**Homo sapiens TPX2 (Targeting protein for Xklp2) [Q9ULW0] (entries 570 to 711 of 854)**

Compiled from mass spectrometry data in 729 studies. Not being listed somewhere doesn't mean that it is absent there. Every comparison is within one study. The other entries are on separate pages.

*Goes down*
• 3 µM Compound X (18 h) vs DMSO vehicle [primary human intrahepatic cholangiocytes grown in culture]: 2x (n=3)
• cortical organoids (IDMA medium) vs undifferentiated iPSCs [10-week cortical organoids differentiated from human induced pluripotent stem cells vs human induced pluripotent stem cells (UCLiOO017-A-1 line)]: quantified only in iPSC (n=3)
• Torin vs DMSO [cultured human cells (FamC set)]: 1.3x (n=4)
• FBL knockdown vs scrambled control, 96 h [cultured human cells]: 1.4x (n=3)
• 14 days of differentiation (PBS) vs undifferentiated [human neural stem cells differentiated in culture for 14 days vs human neural stem cells in culture]: 2x (n=3)
• miR-195-5p mimic vs negative control mimic [human DLD-1 colorectal cancer cells]: 2.1x (n=3)
• miR-497-5p mimic vs negative control mimic [human DLD-1 colorectal cancer cells]: 2.5x (n=3)
• GC7 vs untreated [human DU145 prostate cancer cells]: 1.7x (n=3)
• embryoid body differentiation vs undifferentiated stem cells [embryoid bodies differentiated from human H9 embryonic stem cells vs human H9 embryonic stem cells]: 1.3x (n=3)
• embryoid body differentiation vs undifferentiated stem cells [embryoid bodies differentiated from human HS980 embryonic stem cells vs human HS980 embryonic stem cells]: 1.6x (n=3)
• orthochromatic stage vs polychromatophilic stage [FACS-sorted erythroid cells from in vitro differentiation of human CD34+ hematopoietic stem and progenitor cells]: 3.5x (n=4)
• doxycycline-induced EWSR1-FLI1 knockdown vs untreated [human EW-1 Ewing sarcoma cells with doxycycline-inducible EWSR1-FLI1 shRNA]: 1.5x (n=3)
• 5 µM DDI199 (48 h) vs untreated [patient-derived GNS166 glioma stem cells]: 5.5x (n=3)
• 5 µM FRB44 vs untreated [patient-derived GNS166 glioma stem cells cultured as adherent neural stem cell cultures]: 4.9x (n=4)
• 5 µM FRB56 vs untreated [patient-derived GNS166 glioma stem cells cultured as adherent neural stem cell cultures]: 5.2x (n=4)
• gefitinib-resistant HCC827/GR vs parental HCC827 [human HCC827 lung adenocarcinoma cells]: 7.4x (n=3)
• miR-195-5p mimic vs negative control mimic [human HCT116 colorectal cancer cells]: 4.3x (n=3)
• miR-497-5p mimic vs negative control mimic [human HCT116 colorectal cancer cells]: 4x (n=3)
• BI03058451 (1 µM, 24 h) vs DMSO [human HEK293 cells]: 1.9x (n=3)
• cycloheximide (100 µg/ml, 24 h) vs DMSO [human HEK293 cells]: 1.9x (n=3)
• CC-885 (1 µM, 24 h) vs DMSO [human HEK293 cells]: 1.7x (n=3)
• AOX expression in COX6B1 knockout vs COX6B1 knockout [human HEK293 cells]: 1.7x (n=3)
• FBXO31 D334N vs wild-type FBXO31, both induced with Shield-1 for 12 h [FBXO31-knockout human HEK293T cells carrying Shield-1-inducible DD-FLAG-FBXO31]: 1.6x (n=3)
• HK83 Δtle5 Δglh vs wild-type HK83, both with A. actinomycetemcomitans JP2 [immortalized human gingival keratinocyte HGEK-16 cells]: 1.8x (n=6)
• CD44 siRNA knockdown vs control [human Hs578T breast cancer cells]: 2.1x (n=3)
• miR-940 overexpression vs control pre-miR transfection [human HT-1080 fibrosarcoma cells]: 13x (n=4)
• RSL3 vs vehicle (DMSO) [human HT-1080 fibrosarcoma cells]: 1.8x (n=3)
• PHD2 and GSTP1 double knockout vs control [human HT29 colorectal cancer cells]: 3x (n=3)
• Zika virus infection vs mock, in empty-vector control cells [human Huh7.5 hepatoma cells transduced with lentivirus]: 9.8x (n=4)
• dengue virus 2 infection vs mock, in empty-vector control cells [human Huh7.5 hepatoma cells transduced with lentivirus]: 4.2x (n=5)
• hypoxia (24 h) vs normoxia, both vehicle control [human HUVEC-CS endothelial cells cultured in SILAC medium]: 2.3x (n=3)
• replicative senescent vs proliferative [NP-40-insoluble fraction of human IMR90 lung fibroblasts]: 2.5x (n=4)
• replicative senescent vs proliferative, both ATP-supplemented [NP-40-insoluble fraction of human IMR90 lung fibroblasts]: 4.8x (n=4)
• replicative senescent vs proliferative [NP-40-soluble fraction of human IMR90 lung fibroblasts]: 2.2x (n=4)
• replicative senescent vs proliferative, both ATP-supplemented [NP-40-soluble fraction of human IMR90 lung fibroblasts]: 2.7x (n=4)
• replicative senescent vs proliferative [total lysate of human IMR90 lung fibroblasts]: 2.6x (n=4)
• Inflachromene (5 days) vs untreated [proliferative early-passage human IMR90 lung fibroblasts]: quantified only in untreated (n=3)
• serum starvation (0.01% FBS, 1 day) vs complete medium [proliferative early-passage human IMR90 lung fibroblasts]: 7.5x (n=3)
• hydrogen peroxide (2 h, lysed 24 h later) vs untreated [proliferative early-passage human IMR90 lung fibroblasts]: 3.8x (n=3)
• replicative senescence vs proliferative cells [human IMR90 lung fibroblasts]: 2.4x (n=4)
• replicative senescence vs proliferative [human IMR90 lung fibroblasts]: 1.5x (n=4)
• induced hepatocytes vs iPSCs, both control [induced hepatocytes differentiated from human iPSCs in culture vs human induced pluripotent stem cells]: quantified only in iPSC control (n=5)
• Ngn2-induced neurons (18 days) vs hiPSCs [human hiPSC-derived Ngn2-induced neurons vs human hiPSCs]: 8.7x (n=2)
• day 1 vs day 0 of neuronal differentiation [H9 human embryonic stem cells differentiating into induced neurons by NGN2 induction]: 1.4x (n=2)
• day 2 vs day 0 of neuronal differentiation [H9 human embryonic stem cells differentiating into induced neurons by NGN2 induction]: 2.1x (n=2)
• day 4 vs day 0 of neuronal differentiation [H9 human embryonic stem cells differentiating into induced neurons by NGN2 induction]: 3.5x (n=2)
• day 6 vs day 0 of neuronal differentiation [H9 human embryonic stem cells differentiating into induced neurons by NGN2 induction]: 3.4x (n=2); this study has 3 more such comparisons
• day 7 of neuronal induction vs undifferentiated iPSCs [human iPSC-derived cells carrying doxycycline-inducible NGN2, cultured feeder-free]: quantified only in iPSC (n=3)
• day 14 of neuronal induction vs undifferentiated iPSCs [human iPSC-derived cells carrying doxycycline-inducible NGN2, cultured feeder-free]: 9.2x (n=3)
• day 60 vs day 5 of maturation, cTnC D65A mutant [human iPSC-derived cardiomyocytes]: quantified only in D65A day 5 (n=3)
• iPSC-derived endothelial cells (day 21) vs undifferentiated iPSCs [human iPSC-derived endothelial cells vs human induced pluripotent stem cells]: 8.3x (n=3)
• day 17 of differentiation vs day 0 [human induced pluripotent stem cells differentiated into keratinocytes in culture]: 5.3x (n=5)
• day 3 of neuronal differentiation vs undifferentiated iPSCs [human KOLF2.1J iPSCs differentiated into neurons in culture]: 2x (n=5)
• day 7 of neuronal differentiation vs undifferentiated iPSCs [human KOLF2.1J iPSCs differentiated into neurons in culture]: 12x (n=5)
• day 10 of neuronal differentiation vs undifferentiated iPSCs [human KOLF2.1J iPSCs differentiated into neurons in culture]: 3.5x (n=5)
• day 14 of neuronal differentiation vs undifferentiated iPSCs [human KOLF2.1J iPSCs differentiated into neurons in culture]: 16x (n=5); this study has 2 more such comparisons
• day 3 vs day 0 of doxycycline-induced NGN3 differentiation [human NGN3-inducible iPSC-derived neurons (NGN3m line) differentiated in culture]: 1.8x (n=3)
• day 5 vs day 0 of doxycycline-induced NGN3 differentiation [human NGN3-inducible iPSC-derived neurons (NGN3m line) differentiated in culture]: 6.2x (n=3)
• day 5 vs day 3 of doxycycline-induced NGN3 differentiation [human NGN3-inducible iPSC-derived neurons (NGN3m line) differentiated in culture]: 3.4x (n=3)
• day 4 of differentiation vs day 0 iPSCs [human Ff-I01 iPSCs differentiated into hepatocyte-like cells in 2D culture]: 2.6x (n=2)
• day 7 of differentiation vs day 0 iPSCs [human Ff-I01 iPSCs differentiated into hepatocyte-like cells in 2D culture]: 1.7x (n=3)
• day 9 of differentiation vs day 0 iPSCs [human Ff-I01 iPSCs differentiated into hepatocyte-like cells in 2D culture]: 1.5x (n=3)
• day 11 of differentiation vs day 0 iPSCs [human Ff-I01 iPSCs differentiated into hepatocyte-like cells in 2D culture]: 3.3x (n=3); this study has 3 more such comparisons
• apical-out suspension culture vs Matrigel culture, both in differentiation medium for 6 days [human jejunal enteroids derived from adult stem cells]: quantified only in Matrigel enteroids (n=4)
• CTL019 CAR-T cells (3 days) vs no CAR-T cells, non-targeting control [human JeKo-1 mantle cell lymphoma cells with CRISPR activation]: 2.1x (n=3)
• pitavastatin (24 h) vs DMSO, in BRAF-inhibitor resistant cells [human K029A melanoma cells]: 1.6x (n=3)
• chronic BRAF-inhibitor resistant vs parental, both DMSO-treated [human K029A melanoma cells]: 1.3x (n=3)
• PMA vs untreated, in SNORD127-inactivated cells [human K562 cells with SNORD127 gene inactivated]: 1.6x (n=3)
• PMA vs untreated, in SNORD98-inactivated cells [human K562 cells with SNORD98 gene inactivated]: 1.8x (n=4)
• PMA vs untreated, in SNORD91A-inactivated cells [human K562 cells with SNORD91A gene inactivated]: 2.2x (n=4)
• MYLIP knockdown vs non-targeting control [lysosomes isolated by Lyso-IP from human K562 CRISPRi cells (total lysosomal extract)]: 1.5x (n=3)
• ATP6V1E1 knockdown vs non-targeting control [lysosomes isolated by Lyso-IP from human K562 CRISPRi cells (total lysosomal extract)]: 2.2x (n=3)
• imatinib vs untreated in K562 [human K562 chronic myeloid leukemia cells and their imatinib-resistant derivative ImR]: 1.9x (n=4)
• differentiation day 1 (24 h) vs proliferating myoblasts (day -1) [immortalized human KM155C25 skeletal muscle satellite cells]: 3.2x (n=3)
• differentiation day 2 (48 h) vs proliferating myoblasts (day -1) [immortalized human KM155C25 skeletal muscle satellite cells]: 4.9x (n=3)
• differentiation day 3 (72 h) vs proliferating myoblasts (day -1) [immortalized human KM155C25 skeletal muscle satellite cells]: 4.9x (n=3)
• differentiation day 4 (96 h) vs proliferating myoblasts (day -1) [immortalized human KM155C25 skeletal muscle satellite cells]: 4.8x (n=3)
• LNCaP prostate cancer cells vs benign RWPE-1 cells, both in MEM [human LNCaP prostate cancer cells vs human RWPE-1 benign prostate epithelial cells]: 4.9x (n=3)
• 10 nM R1881 vs ethanol vehicle [human LNCaP cells grown in charcoal-stripped serum medium]: 3.5x (n=3)
• compound T (48 h) vs DMSO [human LNCaP cells]: 3.9x (n=3)
• day 15 of differentiation vs day 0, wild type [human LUHMES cells differentiated towards neurons in culture]: quantified only in WT day 0 (n=3)
• TGF-β1 (10 days) vs untreated [human MCF10A cells]: 1.3x (n=2)
• FGF2 (24 h) vs control [human MCF-7 breast cancer cells]: 2.9x (n=3)
• FGF4 (24 h) vs control [human MCF-7 breast cancer cells]: 2.9x (n=3)
• STARD7 shRNA knockdown vs control shRNA [human MCF7 breast cancer cells]: 6.3x (n=3)
• CD44 siRNA knockdown vs control [human MDA-MB-231 breast cancer cells]: 1.7x (n=3)
• palbociclib (7 days) vs DMSO, in serum-containing medium [human MDA-MB-231 breast cancer cells]: 3.7x (n=2)
• palbociclib (7 days) vs DMSO, serum-free medium for the last 24 h [human MDA-MB-231 breast cancer cells]: 3.7x (n=3)
• palbociclib (7 days) vs DMSO [serum-free culture medium of human MDA-MB-231 breast cancer cells]: 2.4x (n=3)
• 500 nM HSND80 (24 h) vs DMSO [human MDA-MB-231 breast cancer cells]: 8.2x (n=4)
• radioresistant vs parental (radiosensitive) [human MDA-MB-231 triple-negative breast cancer cells]: 1.5x (n=3)
• doxycycline-induced CTTN knockdown vs uninduced [Mel-167 circulating melanoma tumor cell line with doxycycline-inducible CTTN shRNA]: 4.6x (n=3)
• day 2 vs day 0 of adipogenic induction, no inhibitor [human mesenchymal stem cells during induced adipogenic differentiation]: 7.8x (n=3)
• doxycycline-induced EWSR1-FLI1 knockdown vs untreated [human MHH-ES-1 Ewing sarcoma cells with doxycycline-inducible EWSR1-FLI1 shRNA]: 2.3x (n=3)
• JPH203 vs untreated [human MIA PaCa-2 pancreatic cancer cells]: 1.4x (n=3)
• palbociclib (24 h) vs DMSO [human MM.1S multiple myeloma cells]: 2.7x (n=2)
• YKL-06-102 (24 h) vs DMSO [human MM.1S multiple myeloma cells]: 2.2x (n=2)
• E14 (1 µM, 18 h) vs DMSO [human MM.1S multiple myeloma cells]: 1.8x (n=4)
• 100 nM crenolanib vs DMSO control [human MOLM-14 acute myeloid leukemia cells]: 2.8x (n=3)
• crenolanib plus HPI-1 combination vs DMSO control [human MOLM-14 acute myeloid leukemia cells]: 3.1x (n=3)
• ALKAL2 with lorlatinib vs ALKAL2 alone, 24 h [human NB1 neuroblastoma cells]: 2.4x (n=2)
• IFN-γ (24 h) vs no IFN-γ, both with PTP4A1 siRNA [human NCI-H1944 lung adenocarcinoma cells]: 1.5x (n=3)
• IFN-γ (48 h) vs no IFN-γ, both with PTP4A1 siRNA [human NCI-H1944 lung adenocarcinoma cells]: 1.9x (n=3)
• ONECUT2 induction with doxycycline vs uninduced [human NCI-H510 small cell lung cancer cells with doxycycline-inducible ONECUT2]: 1.7x (n=4)
• compound T (48 h) vs DMSO [human NCI-H660 cells]: 1.8x (n=3)
• day 21 neural stem cells vs day 0 iPSCs [3D neural stem cell spheroids derived from human SBAD2 iPSCs by neural induction vs human SBAD2 induced pluripotent stem cells]: 1.6x (n=5)
• doxycycline-induced CDS2 knockout vs DMSO vehicle [human OMM2.5 uveal melanoma cells expressing Cas9 with a doxycycline-inducible CDS2 sgRNA]: 3.4x (n=3)
• MEK inhibitor (72 h) vs DMSO [human high-grade serous ovarian cancer cells]: 1.8x (n=3)
• RMC-7977 (24 h) vs DMSO [human PANC-1 pancreatic cancer cells]: 2.1x (n=3)
• RMC-7977 (168 h) vs DMSO [human PANC-1 pancreatic cancer cells]: 2.5x (n=3)
• sotorasib (3 days) vs DMSO [human pancreatic ductal adenocarcinoma cells]: 1.5x (n=3)
• sotorasib (5 days) vs DMSO [human pancreatic ductal adenocarcinoma cells]: 1.5x (n=3)
• day 59 duct-like organoids vs day 13 pancreatic progenitors [pancreatic cells differentiated in vitro from human embryonic stem cell line HUES8]: 1.8x (n=3)
• compound T (48 h) vs DMSO [human PC3 cells]: 4.4x (n=3)
• β-boswellic acid (50 µM, 48 h) vs untreated [human PC-3 prostate cancer cells]: 7x (n=3)
• day 3 vs day 0 of neuronal induction, 2D culture [human ReNcell neural stem cells differentiated into neurons]: 39x (n=2)
• day 8 vs day 0 of neuronal induction, 2D culture [human ReNcell neural stem cells differentiated into neurons]: 7.5x (n=2)
• day 18 vs day 0 of neuronal induction, 2D culture [human ReNcell neural stem cells differentiated into neurons]: 5.2x (n=2)
• day 3 vs day 0 of neuronal induction, 3D culture [human ReNcell neural stem cells differentiated into neurons]: 7.2x (n=2); this study has 2 more such comparisons
• miR-497-5p mimic vs negative control mimic [human RKO colorectal cancer cells]: 1.8x (n=3)
• retinoic acid (7 days) vs vehicle [human SH-SY5Y neuroblastoma cells]: quantified only in vehicle 7 d (n=3)
• differentiated vs undifferentiated, wild type [human SH-SY5Y neuroblastoma cells]: 1.6x (n=3)
• FT671 vs DMSO, undifferentiated [human SH-SY5Y neuroblastoma cells]: 2.2x (n=3)
• retinoic acid then retinoic acid plus TPA in 10% FBS for 6 days vs undifferentiated [human SH-SY5Y neuroblastoma cells]: 2.9x (n=3)
• differentiation for 10 days vs undifferentiated, wild type [human SH-SY5Y neuroblastoma cells]: 14x (n=3)
• 10-fold excess cysteine vs complete medium (24 h) [human SKBR3 cells]: 2.1x (n=3)
• FB23-2 (8 µM, 24 h) vs DMSO [patient-derived SU-DIPGXIII diffuse midline glioma cells]: quantified only in DMSO control (n=3)
• hypoxia vs normoxia, both at pH 6.4 [human SW1222 colorectal cancer cells]: 2.7x (n=3)
• acidic pH 6.4 vs pH 7.4, both in hypoxia [human SW1222 colorectal cancer cells]: 2.4x (n=3)
• SW620 vs SW480 cells [human SW620 colorectal adenocarcinoma cells vs human SW480 colorectal adenocarcinoma cells]: 1.4x (n=3)
• day 60 vs day 40 [intact dorsal forebrain-enriched telencephalic organoids grown from human H9 embryonic stem cells]: 1.6x (n=3)
• Semliki Forest virus infection vs mock [human THP-1 cells]: 9.6x (n=4)
• PMA-differentiated M0 macrophages vs undifferentiated THP-1 monocytes [PMA-differentiated human THP-1 macrophages vs human THP-1 cells]: 3.4x (n=3)
• 2% DMSO vs N2B27 medium without DMSO [human naive pluripotent stem cells differentiated in 2D culture toward trophectoderm]: 1.5x
• Nutlin-3a (24 h) vs DMSO, in parental cells [human U2OS osteosarcoma cells]: 5x (n=10)
• Nutlin-3a (24 h) vs DMSO, in RFX7 knock-out cells [human U2OS osteosarcoma cells]: 9.1x (n=10)
• TBXT-inhibiting DARPin D4 vs control DARPin E3_5, both with non-targeting sgRNA [human UM-Chor1 chordoma cells expressing Cas9]: 2.2x (n=3)
• TBXT-inhibiting DARPin D4 vs control DARPin E3_5, both with IGFBP3 knockout [human UM-Chor1 chordoma cells expressing Cas9]: 2.8x (n=3)
• 1 nM R1881 for 28 h vs DMSO [human VCaP prostate cancer cells after 2 days in hormone-deprived medium]: 2.3x (n=3)
• 100 mM ethanol for 48 h vs untreated [human VL-17A cells (HepG2 derivative overexpressing alcohol dehydrogenase and CYP2E1)]: 1.9x (n=5)
• TA shRNA knockdown vs no knockdown, both with doxycycline for 9 days [human WaGa Merkel cell carcinoma cells]: quantified only in control (n=3)
• etoposide-resistant WERI-ETOR vs parental WERI-RB1 [human WERI-RB1 retinoblastoma cells]: 2.1x (n=5)